== SURF4 – Surfeit locus protein 4, Felis catus ==

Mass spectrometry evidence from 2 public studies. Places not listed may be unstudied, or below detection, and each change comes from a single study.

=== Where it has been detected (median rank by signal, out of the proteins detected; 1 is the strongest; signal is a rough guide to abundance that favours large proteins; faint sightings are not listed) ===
- oocytes; rank 930 of 3200 (1 study)
- connective tissue; rank 880 of 1800 (1 study)
- skeletal muscle; rank 1100 of 2100 (1 study)